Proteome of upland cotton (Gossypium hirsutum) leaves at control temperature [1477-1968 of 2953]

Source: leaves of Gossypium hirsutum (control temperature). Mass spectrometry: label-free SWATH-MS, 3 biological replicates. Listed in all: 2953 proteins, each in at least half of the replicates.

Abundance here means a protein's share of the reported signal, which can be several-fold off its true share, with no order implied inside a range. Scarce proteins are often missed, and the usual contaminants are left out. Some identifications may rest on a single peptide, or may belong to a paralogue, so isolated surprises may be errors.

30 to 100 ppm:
- A0A1U8I5R1
- A0A1U8IJ50
- A0A1U8IP17
- A0A1U8ITB1
- A0A1U8JA26
- A0A1U8JFJ2
- A0A1U8K8P7
- A0A1U8KAU0
- A0A1U8KYQ0
- A0A1U8L0L3
- A0A1U8LGR4
- A0A1U8LK63
- A0A1U8LSQ1
- A0A1U8M8M0
- A0A1U8MJ84
- A0A1U8MPM8
- A0A1U8MWW2
- A0A1U8N5K1
- A0A1U8NRE0
- A0A1U8NUM0
- A0A1U8NXH2
- A0A1U8PJ06
- A0A1U8PSY3
- A4L9I4 Putative caffeic acid methyltransferase
- A4L9I5 Photosystem II 22 kDa protein, chloroplastic
- CAD5 cinnamyl-alcohol dehydrogenase
- CCoAMOT2 Caffeoyl CoA O-methyltransferase 2
- CHS5 Chalcone synthase
- FLA13 Fasciclin-like arabinogalactan protein 13
- FTL Flowering locus T-like protein
- GRPL2 UDP-arabinopyranose mutase
- LMWHSP2 17.5 kDa class I heat shock protein-like
- LOC107886464 Mitochondrial import receptor subunit TOM20
- LOC107886857 Thioredoxin H2
- LOC107888376 Replication protein A 32 kDa subunit A isoform X2
- LOC107888432 Photosynthetic NDH subunit of subcomplex B 2, chloroplastic
- LOC107888622 Transcription factor PRE5
- LOC107888756 Guanosine deaminase
- LOC107888802 DNA damage-repair/toleration protein DRT102
- LOC107888996 Protein GID8 homolog isoform X1
- LOC107889325 phosphoribosylaminoimidazole carboxylase
- LOC107889333 G-rich sequence factor 1 isoform X2
- LOC107889531 Exo-poly-alpha-D-galacturonosidase
- LOC107889708 Arginine biosynthesis bifunctional protein ArgJ, chloroplastic
- LOC107889725 Protein CANDIDATE G-PROTEIN COUPLED RECEPTOR 7
- LOC107890499 Methylenetetrahydrofolate reductase
- LOC107890543 fructokinase
- LOC107890651 transaldolase
- LOC107890863 dihydropyrimidine dehydrogenase (NADP(+))
- LOC107890945 pyruvate decarboxylase
- LOC107891043 Heat shock cognate 70 kDa protein
- LOC107891074 Aldo-keto reductase family 4 member C8 isoform X2
- LOC107891513 Tryptophan--tRNA ligase, cytoplasmic
- LOC107891610 PHD finger-like domain-containing protein 5A
- LOC107891725 RNA helicase
- LOC107892347 Thioredoxin H2
- LOC107892381 Probable mitochondrial-processing peptidase subunit beta, mitochondrial isoform X1
- LOC107893151 5-methyltetrahydropteroyltriglutamate--homocysteine S-methyltransferase
- LOC107893309 Phosphotransferase
- LOC107893361 Thiol protease aleurain
- LOC107893959 Dynamin-related protein 5A
- LOC107895299 Universal stress protein PHOS32
- LOC107896233 Ras-related protein RABD2a-like
- LOC107897747 acetyl-CoA C-acyltransferase
- LOC107897761 Stem-specific protein TSJT1
- LOC107897777 Glutathione S-transferase DHAR2
- LOC107898014 Glutamyl-tRNA(Gln) amidotransferase subunit A isoform X3
- LOC107898021 DNA polymerase alpha subunit B
- LOC107899067 Single-stranded DNA-binding protein, mitochondrial isoform X2
- LOC107899167 Flowering locus K homology domain isoform X2
- LOC107899410 Phosphatidylglycerol/phosphatidylinositol transfer protein DDB_G0282179
- LOC107899476 S-adenosylmethionine synthase
- LOC107899588 Protein TIC 56, chloroplastic
- LOC107899722 Mitochondrial import receptor subunit TOM20
- LOC107900399 Haloacid dehalogenase-like hydrolase domain-containing protein 3
- LOC107900483 Temperature-induced lipocalin-1
- LOC107900819 Autophagy-related protein 3
- LOC107901121 Ectonucleotide pyrophosphatase/phosphodiesterase family member 3
- LOC107901141 60S ribosomal protein L31-like
- LOC107901281 NADH-cytochrome b5 reductase
- LOC107901515 Mitochondrial import inner membrane translocase subunit TIM17-2
- LOC107901816 Vesicle-fusing ATPase
- LOC107901902 oligopeptidase A
- LOC107901999 Importin-5
- LOC107903355 Sulfotransferase
- LOC107903433 C2 domain-containing protein
- LOC107904077 Adenosine kinase
- LOC107904426 Xylose isomerase
- LOC107904681 Outer envelope protein 64, chloroplastic
- LOC107905071 Phosphoribosylaminoimidazole-succinocarboxamide synthase, chloroplastic
- LOC107905475 Lon protease 2
- LOC107905740 Ras-related protein RABB1c
- LOC107905916 Aminomethyltransferase
- LOC107906306 methionine S-methyltransferase
- LOC107906839 Stromal cell-derived factor 2-like protein
- LOC107908728 60S ribosomal protein L24
- LOC107908983 Homoserine kinase
- LOC107909030 Nicotinamidase 2
- LOC107909070 26S proteasome non-ATPase regulatory subunit 8 homolog A
- LOC107910085 Cysteine proteinase inhibitor 1
- LOC107910342 Serine hydroxymethyltransferase
- LOC107910889 Histone deacetylase complex subunit SAP18
- LOC107911032 GDP-mannose 4,6-dehydratase
- LOC107911406 Luminal-binding protein 5
- LOC107912018 60S ribosomal protein L9
- LOC107912210 Acyl-coenzyme A oxidase
- LOC107912360 Pectinesterase
- LOC107912459 Aspartic proteinase NANA, chloroplast
- LOC107912909 2-hydroxyacyl-CoA lyase
- LOC107913019 Probable serine protease EDA2
- LOC107913084 glucose-6-phosphate 1-epimerase
- LOC107913416 Elongation factor 1-delta
- LOC107913502 aspartate-semialdehyde dehydrogenase
- LOC107914252 protein-serine/threonine phosphatase
- LOC107914343 Calcium-transporting ATPase
- LOC107914346 50S ribosomal protein L7/L12
- LOC107914467 glucose-6-phosphate 1-epimerase
- LOC107914586 Geranylgeranyl pyrophosphate synthase, chloroplastic isoform X1
- LOC107914651 Protein TRIGALACTOSYLDIACYLGLYCEROL 2, chloroplastic isoform X1
- LOC107914790 phenylalanine--tRNA ligase
- LOC107914889 Stem-specific protein TSJT1
- LOC107915465 60S ribosomal protein L13
- LOC107916390 Uncharacterized protein
- LOC107917733 Protein DJ-1 homolog B
- LOC107917859 Uncharacterized protein LOC107917859
- LOC107918099 anthranilate synthase
- LOC107918213 MLP-like protein 43
- LOC107918277 UPF0678 fatty acid-binding protein-like protein At1g79260
- LOC107919752 Leucine-rich repeat-containing protein DDB_G0290503
- LOC107919928 Heat shock cognate protein 80
- LOC107920211 Uncharacterized protein isoform X1
- LOC107920294 26S proteasome non-ATPase regulatory subunit 11 homolog
- LOC107920365 5'-deoxynucleotidase
- LOC107920371 Protein SPIRAL1-like 1
- LOC107920377 14-3-3-like protein
- LOC107920890 40S ribosomal protein S13
- LOC107921018 Mitochondrial import inner membrane translocase subunit TIM50
- LOC107921978 glycerophosphodiester phosphodiesterase
- LOC107922018 serine--tRNA ligase
- LOC107922149 Glycine-rich protein 2
- LOC107922201 Uridine kinase
- LOC107922277 Aldehyde dehydrogenase
- LOC107922371 ADP-ribosylation factor
- LOC107922592 Probable ATP synthase 24 kDa subunit, mitochondrial
- LOC107922797 60S ribosomal protein L6
- LOC107922811 Peptidyl-prolyl cis-trans isomerase
- LOC107922927 Monothiol glutaredoxin-S14, chloroplastic
- LOC107923382 Pyruvate dehydrogenase E1 component subunit alpha
- LOC107924113 Nuclear transport factor 2
- LOC107924227 CAAX prenyl protease
- LOC107924314 dihydroorotase
- LOC107924383 UBA domain-containing protein
- LOC107924447 AT-hook motif nuclear-localized protein
- LOC107924626 Binding partner of ACD11 1
- LOC107924745 ATP-dependent Clp protease proteolytic subunit
- LOC107924820 Photosystem I assembly factor PSA3, chloroplastic
- LOC107925926 Non-specific lipid transfer protein GPI-anchored 6
- LOC107926324 Ras-related protein RABH1b
- LOC107927325 Acetolactate synthase small subunit 2, chloroplastic
- LOC107927409 Agglutinin domain-containing protein
- LOC107927517 60S ribosomal protein L5 isoform X2
- LOC107927524 Aspartyl protease AED3
- LOC107927987 Probable carboxylesterase 12
- LOC107928223 Probable cytosolic iron-sulfur protein assembly protein CIAO1 homolog
- LOC107928335 Nascent polypeptide-associated complex subunit beta
- LOC107929812 Ferredoxin-thioredoxin reductase, variable chain
- LOC107930150 NPL4-like protein 1
- LOC107930173 Uncharacterized protein LOC107930173
- LOC107930455 Transducin beta-like protein 2
- LOC107930954 Probable calcium-binding protein CML27
- LOC107931226 Cell division cycle protein 48 homolog
- LOC107932069 dolichyl-diphosphooligosaccharide--protein glycotransferase
- LOC107932487 Ferredoxin
- LOC107932764 Heterogeneous nuclear ribonucleoprotein 1
- LOC107932862 oligopeptidase A
- LOC107933098 Stress-induced-phosphoprotein 1
- LOC107933206 UDP-glucuronate decarboxylase
- LOC107933459 23.6 kDa heat shock protein, mitochondrial isoform X2
- LOC107933506 Plant intracellular Ras-group-related LRR protein 9
- LOC107933579 Protein ABCI7, chloroplastic
- LOC107933661 1-deoxy-D-xylulose-5-phosphate reductoisomerase
- LOC107934288 Eukaryotic translation initiation factor 3 subunit D
- LOC107934847 RNA helicase
- LOC107935211 guanylate kinase
- LOC107935404 Endoplasmic reticulum transmembrane protein
- LOC107936067 Ran-binding protein 1 homolog a
- LOC107936253 Glycolipid transfer protein 1
- LOC107936421 Eukaryotic translation initiation factor 2 subunit alpha homolog
- LOC107936846 Cullin-1
- LOC107937166 Ubiquitin-NEDD8-like protein RUB2 isoform X1
- LOC107937766 Protein BOLA4, chloroplastic/mitochondrial
- LOC107937910 Selenoprotein H
- LOC107937928 Serine/arginine-rich splicing factor RSZ22
- LOC107938130 Endoplasmin homolog
- LOC107938267 NADH dehydrogenase [ubiquinone] flavoprotein 1, mitochondrial
- LOC107938468 26S proteasome non-ATPase regulatory subunit 2 homolog
- LOC107938483 50S ribosomal protein L7/L12
- LOC107938614 Inosine-5'-monophosphate dehydrogenase
- LOC107938962 BAG family molecular chaperone regulator 4 isoform X1
- LOC107939288 50S ribosomal protein L7/L12
- LOC107939290 Peroxisomal membrane protein PEX14
- LOC107939403 Ubiquitin domain-containing protein DSK2b
- LOC107939768 Acetylornithine deacetylase
- LOC107939888 Light-harvesting complex-like protein 3 isotype 2, chloroplastic
- LOC107940252 V-type proton ATPase subunit H
- LOC107940331 NifU-like protein 2, chloroplastic
- LOC107940446 Delta(3)-Delta(2)-enoyl-CoA isomerase
- LOC107940949 D-glycerate 3-kinase, chloroplastic
- LOC107941030 DUF7894 domain-containing protein
- LOC107942481 Eukaryotic translation initiation factor
- LOC107942900 Anther-specific protein LAT52
- LOC107942952 Protein OS-9 homolog
- LOC107943054 Dynamin-related protein 1E
- LOC107943115 Glutamyl-tRNA(Gln) amidotransferase subunit B, chloroplastic/mitochondrial
- LOC107943908 60S ribosomal protein L13a-4
- LOC107943984 acid phosphatase
- LOC107943991 LOW QUALITY PROTEIN: probable aldo-keto reductase 1
- LOC107944052 phosphoglucomutase (alpha-D-glucose-1,6-bisphosphate-dependent)
- LOC107944583 soluble epoxide hydrolase
- LOC107944738 cysteine desulfurase
- LOC107945584 Eukaryotic translation initiation factor 4G isoform X2
- LOC107945930 Probable inactive purple acid phosphatase 29
- LOC107945975 Uncharacterized protein
- LOC107947021 Glutathione peroxidase
- LOC107947067 non-specific serine/threonine protein kinase
- LOC107947153 MYG1 protein
- LOC107947166 MYG1 protein isoform X1
- LOC107948528 Translocon-associated protein subunit beta
- LOC107948607 cAMP-regulated phosphoprotein 19-related protein
- LOC107948915 NADPH-dependent aldo-keto reductase, chloroplastic
- LOC107948972 Probable uridine nucleosidase 2 isoform X1
- LOC107949142 40S ribosomal protein S6
- LOC107949750 Protein CHAPERONE-LIKE PROTEIN OF POR1, chloroplastic
- LOC107949823 Eukaryotic peptide chain release factor subunit 1-3-like
- LOC107950119 60S ribosomal protein L9
- LOC107950122 Mitochondrial carnitine/acylcarnitine carrier-like protein isoform X1
- LOC107950306 Differentially expressed in FDCP 6 homolog isoform X1
- LOC107950543 Norbelladine synthase
- LOC107950582 Pre-mRNA-splicing factor ISY1 homolog
- LOC107951248 LYR motif-containing protein 4
- LOC107951445 Signal peptidase complex subunit 2
- LOC107951450 Probable N-succinyldiaminopimelate aminotransferase DapC
- LOC107951589 Dihydrolipoyl dehydrogenase
- LOC107952883 Succinate--CoA ligase [ADP-forming] subunit beta, mitochondrial
- LOC107952913 histidine--tRNA ligase
- LOC107953125 5-methyltetrahydropteroyltriglutamate--homocysteine S-methyltransferase
- LOC107953595 Calnexin homolog
- LOC107953907 Myosin-11
- LOC107954318 Rhodanese-like/PpiC domain-containing protein 12, chloroplastic isoform X3
- LOC107954628 Succinate--CoA ligase [ADP-forming] subunit beta, mitochondrial
- LOC107955099 Polyadenylate-binding protein 1 isoform X1
- LOC107955363 Glucose-1-phosphate adenylyltransferase
- LOC107956749 Lipase
- LOC107957225 Protein YIF1B
- LOC107957231 T-complex protein 1 subunit epsilon
- LOC107957817 AP-4 complex subunit mu
- LOC107958034 Ubiquitin thioesterase OTU
- LOC107958171 3-oxo-Delta(4,5)-steroid 5-beta-reductase
- LOC107958427 Serine/threonine-protein phosphatase 2A 55 kDa regulatory subunit B
- LOC107958684 Eukaryotic translation initiation factor isoform X1
- LOC107958777 40S ribosomal protein S3-2-like
- LOC107958927 Trafficking protein particle complex subunit
- LOC107959377 Flagellar radial spoke protein 5 isoform X1
- LOC107959817 Protein CLP1 homolog
- LOC107960000 Clathrin light chain
- LOC107960131 Gamma-soluble NSF attachment protein
- LOC107960342 60S acidic ribosomal protein P0
- LOC107962068 ACT domain-containing protein ACR
- LOC107962177 cyclin-dependent kinase
- LOC107962752 Elongation factor Ts, mitochondrial
- LOC121202806 14-3-3-like protein D isoform X1
- LOC121203139 Uncharacterized protein isoform X1
- Q6S9W9 aminobutyraldehyde dehydrogenase
- Q7Y253 Profilin
- S4SGL9
- sdh3 Succinate dehydrogenase subunit 3
- TUA12 Tubulin alpha chain

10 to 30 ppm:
- 14-3-3L 14-3-3-like protein
- A0A1U8HQF7
- A0A1U8I3J9
- A0A1U8IFW2
- A0A1U8IKN9
- A0A1U8IYT9
- A0A1U8JEW0
- A0A1U8JHP4
- A0A1U8JJI0
- A0A1U8KBU4
- A0A1U8LK58
- A0A1U8M0V9
- A0A1U8MSF4
- A0A1U8MVA2
- A0A1U8NKG7
- A0A1U8NUQ1
- A0A1U8NZL7
- A0A1U8P2Q1
- A0A1U8P5Y6
- A0A2L0P0Q0
- ADF4 Actin depolymerizing factor 4
- I1T4T6 Sucrose synthase
- LOC107886127 Delta-1-pyrroline-5-carboxylate dehydrogenase 12A1, mitochondrial
- LOC107887161 3,4-dihydroxy-2-butanone kinase isoform X1
- LOC107888029 Pectinesterase
- LOC107888854 Uridine kinase
- LOC107889047 Acetylornithine aminotransferase, mitochondrial
- LOC107889602 60S ribosomal protein L12-3
- LOC107889768 Uncharacterized protein isoform X1
- LOC107890357 Carbamoyl phosphate synthase small chain, chloroplastic
- LOC107890531 2,3-dimethylmalate lyase isoform X1
- LOC107891125 DnaJ protein P58IPK homolog
- LOC107891361 Trafficking protein particle complex subunit
- LOC107891559 ERBB-3 BINDING PROTEIN 1
- LOC107891745 KH domain-containing protein At4g18375 isoform X2
- LOC107891758 Splicing factor SF3a60 homolog
- LOC107892035 40S ribosomal protein S7
- LOC107893315 Profilin
- LOC107894289 Polyadenylate-binding protein
- LOC107895113 FAM10 family protein At4g22670
- LOC107895161 Protein DNA-DAMAGE INDUCIBLE 1
- LOC107896228 Aminoacyl tRNA synthase complex-interacting multifunctional protein 1
- LOC107896296 Copper transport protein ATX1
- LOC107896333 Sorting nexin 1
- LOC107897183 Malonate--CoA ligase
- LOC107898587 Peptidyl-prolyl cis-trans isomerase
- LOC107898974 Uncharacterized protein isoform X5
- LOC107899075 Probable ribosomal protein S11, mitochondrial
- LOC107899147 Cysteine synthase
- LOC107899701 Rubisco LSMT substrate-binding domain-containing protein
- LOC107899733 Uncharacterized protein
- LOC107900525 Sorting and assembly machinery component 50 homolog
- LOC107900603 aldehyde dehydrogenase (NAD(+))
- LOC107900609 HECT-type E3 ubiquitin transferase
- LOC107900905 Uncharacterized protein isoform X1
- LOC107900970 Mitochondrial import receptor subunit TOM40-1
- LOC107901137 60S ribosomal protein L28-2-like
- LOC107901547 Esterase YitV
- LOC107901760 Hypoxanthine phosphoribosyltransferase
- LOC107901956 ATP synthase gamma chain, chloroplastic
- LOC107902058 Pre-mRNA-splicing factor SPF27 homolog isoform X2
- LOC107902325 60S ribosomal protein L13a-4
- LOC107903837 Peptide-N4-(N-acetyl-beta- glucosaminyl)asparagine amidase A
- LOC107904578 UBA domain-containing protein
- LOC107904832 3'-N-debenzoyl-2'-deoxytaxol N-benzoyltransferase
- LOC107905464 Peroxidase
- LOC107905649 Neutral ceramidase
- LOC107905806 Uncharacterized protein At4g28440
- LOC107906317 Transmembrane 9 superfamily member
- LOC107906449 H(+)-exporting diphosphatase
- LOC107906523 Glyoxylate/hydroxypyruvate/pyruvate reductase 2KGR
- LOC107906960 Probable transcriptional regulatory protein At2g25830
- LOC107909001 Ferredoxin-thioredoxin reductase, variable chain
- LOC107909466 Proteasome subunit alpha type
- LOC107910145 Protein SPIRAL1-like 1
- LOC107910614 Chaperone protein DnaJ isoform X1
- LOC107911648 60S ribosomal protein L30
- LOC107911691 Glucosidase II subunit alpha
- LOC107911831 UDP-glucose 6-dehydrogenase
- LOC107911949 Peroxisomal membrane protein 11C
- LOC107912287 Protein COP1 SUPPRESSOR 2
- LOC107912379 Alpha-mannosidase
- LOC107912667 Gamma aminobutyrate transaminase 3, chloroplastic
- LOC107913264 Subtilisin-like protease SBT1.7
- LOC107913361 COMPASS-like H3K4 histone methylase component WDR5A
- LOC107913636 Peroxidase
- LOC107914429 Ras-related protein RABC1-like
- LOC107914927 Acyl-[acyl-carrier-protein] desaturase
- LOC107914996 Small ribosomal subunit protein eS1
- LOC107915027 Mitochondrial import inner membrane translocase subunit Tim21
- LOC107915794 Glycine-rich RNA-binding protein RZ1C
- LOC107916254 Flap endonuclease 1
- LOC107917403 Desiccation-related protein PCC13-62
- LOC107917754 Carbamoyl phosphate synthase arginine-specific large chain, chloroplastic
- LOC107917888 Aldehyde dehydrogenase
- LOC107919019 3-deoxy-8-phosphooctulonate synthase
- LOC107920007 Secretory carrier-associated membrane protein
- LOC107920102 adenylate kinase
- LOC107920379 DNA damage-inducible protein 1-like
- LOC107920771 Subtilisin-like protease SBT3.17
- LOC107922015 Alpha-glucan water dikinase, chloroplastic
- LOC107922107 Uncharacterized protein
- LOC107922380 Farnesyl pyrophosphate synthase
- LOC107922725 Anamorsin homolog
- LOC107923676 Thioredoxin reductase
- LOC107924208 Glycosyltransferase
- LOC107924493 Protein transport protein SEC13 homolog B
- LOC107924516 Outer envelope pore protein 37, chloroplastic
- LOC107924599 Dolichyl-diphosphooligosaccharide--protein glycosyltransferase subunit 2
- LOC107924640 Phenylacetaldehyde reductase
- LOC107925149 Uncharacterized protein isoform X1
- LOC107925693 PH domain-containing protein DDB_G0275795 isoform X1
- LOC107925838 Ankyrin repeat and SAM domain-containing protein 6 isoform X1
- LOC107926030 2-oxoglutarate dehydrogenase, mitochondrial
- LOC107926230 Villin-4
- LOC107926334 40S ribosomal protein S8
- LOC107926496 Succinate dehydrogenase [ubiquinone] iron-sulfur subunit, mitochondrial
- LOC107926568 Glyceraldehyde-3-phosphate dehydrogenase
- LOC107927107 Protein TIC110, chloroplastic
- LOC107927605 Uricase
- LOC107927817 Adenylyl cyclase-associated protein
- LOC107928208 Ubiquitin-conjugating enzyme E2 variant 1D
- LOC107928365 Bifunctional aspartokinase/homoserine dehydrogenase 2, chloroplastic
- LOC107928402 26S proteasome non-ATPase regulatory subunit 8 homolog A
- LOC107928605 Eukaryotic translation initiation factor 3 subunit B
- LOC107929474 Uncharacterized protein
- LOC107929922 Protein FATTY ACID EXPORT 2, chloroplastic
- LOC107930391 Nuclear mitotic apparatus protein 1 isoform X1
- LOC107932143 Heterogeneous nuclear ribonucleoprotein 1
- LOC107932490 Histone H2A
- LOC107933838 Probable nucleolar protein 5-2
- LOC107935105 Uncharacterized protein isoform X2
- LOC107936317 Syntaxin-132
- LOC107936478 Signal recognition particle 9 kDa protein
- LOC107936572 Gamma carbonic anhydrase 1, mitochondrial
- LOC107936631 fructokinase
- LOC107937948 Two-on-two hemoglobin-3
- LOC107938355 Mitochondrial dicarboxylate/tricarboxylate transporter DTC
- LOC107938749 O-fucosyltransferase family protein
- LOC107939818 Calnexin homolog
- LOC107940079 Outer envelope pore protein 24A, chloroplastic
- LOC107940325 26S proteasome non-ATPase regulatory subunit 14 homolog
- LOC107940419 5-methyltetrahydropteroyltriglutamate--homocysteine S-methyltransferase
- LOC107940961 Signal peptidase complex catalytic subunit SEC11
- LOC107941247 Protein SLOW GREEN 1, chloroplastic
- LOC107941263 UDP-glucuronate decarboxylase
- LOC107942640 3-oxoacyl-[acyl-carrier-protein] synthase I, chloroplastic
- LOC107943445 Coiled-coil-helix-coiled-coil-helix domain-containing protein 3, mitochondrial-like
- LOC107944618 Calcineurin B-like protein
- LOC107945197 Elongation factor 1-gamma
- LOC107945198 Ras-related protein RABA2a
- LOC107945388 Uncharacterized protein isoform X1
- LOC107945507 RNA helicase
- LOC107945767 Biogenesis of lysosome-related organelles complex 1 subunit 2-like
- LOC107945978 DNA damage-repair/toleration protein DRT102
- LOC107945997 Probable glutamyl endopeptidase, chloroplastic
- LOC107946389 Cell division topological specificity factor homolog, chloroplastic
- LOC107946699 (S)-ureidoglycine aminohydrolase isoform X1
- LOC107946852 UMP-CMP kinase
- LOC107947024 cysteine--tRNA ligase
- LOC107947063 monodehydroascorbate reductase (NADH)
- LOC107947100 6-phosphogluconate dehydrogenase, decarboxylating
- LOC107947110 Protein SEH1
- LOC107947460 Protein EXORDIUM-like 4
- LOC107947792 40S ribosomal protein S10-1
- LOC107948276 Protein EMSY-LIKE 1
- LOC107948577 NADH dehydrogenase [ubiquinone] 1 alpha subcomplex assembly factor 3
- LOC107948609 ribose-phosphate diphosphokinase
- LOC107948638 NADPH-protochlorophyllide oxidoreductase
- LOC107948643 Thioredoxin
- LOC107948680 Probable protein phosphatase 2C 39
- LOC107949020 monodehydroascorbate reductase (NADH)
- LOC107949052 Succinate dehydrogenase subunit 6, mitochondrial
- LOC107949178 KH domain-containing protein At4g18375-like
- LOC107949839 Delta-1-pyrroline-5-carboxylate dehydrogenase 12A1, mitochondrial
- LOC107950511 Malate dehydrogenase
- LOC107950585 PR domain zinc finger protein 2
- LOC107951019 GDSL esterase/lipase At1g29670
- LOC107951259 Eukaryotic translation initiation factor 5A
- LOC107951297 Probable acyl-activating enzyme 1, peroxisomal
- LOC107951829 Protein SGT1 homolog
- LOC107952016 alcohol dehydrogenase
- LOC107952077 Long-chain-fatty-acid--CoA ligase
- LOC107952123 2-C-methyl-D-erythritol 2,4-cyclodiphosphate synthase
- LOC107952893 Dolichyl-diphosphooligosaccharide--protein glycosyltransferase subunit 2
- LOC107953320 Guanine nucleotide-binding protein subunit beta-like protein
- LOC107953524 Zinc finger CCCH domain-containing protein 14
- LOC107953542 aminobutyraldehyde dehydrogenase
- LOC107953913 fructokinase
- LOC107954390 non-specific serine/threonine protein kinase
- LOC107954787 HMG-Y-related protein A
- LOC107954999 Glucose-1-phosphate adenylyltransferase
- LOC107955620 phosphoserine transaminase
- LOC107957083 dihydroxy-acid dehydratase
- LOC107957248 RNA helicase
- LOC107957518 Calcineurin subunit B isoform X2
- LOC107957621 Large proline-rich protein BAG6 isoform X1
- LOC107957790 Uncharacterized protein isoform X1
- LOC107957964 LOW QUALITY PROTEIN: 60S ribosomal protein L4
- LOC107957991 ADP-ribosylation factor GTPase-activating protein AGD7
- LOC107958677 Nuclear pore complex protein NUP43
- LOC107958770 threonine synthase
- LOC107959311 ADP/ATP translocase
- LOC107959928 Chaperone protein dnaJ 15
- LOC107960051 anthranilate synthase
- LOC107961812 SH3 domain-containing protein 3 isoform X2
- LOC107961921 GDSL esterase/lipase At5g33370
- LOC107962001 Aminomethyltransferase
- LOC107962215 GATA-type transcription activator N-terminal domain-containing protein
- LOC107962433 phosphoglycerate mutase (2,3-diphosphoglycerate-dependent)
- LOC107962619 DUF3119 family protein
- LOC107963679 Hydroxymethylglutaryl-CoA synthase
- LOC107963818 ABC transporter B family member 25, mitochondrial
- LOC121218583 Heat shock 70 kDa protein 4
- UGD4 UDP-glucose 6-dehydrogenase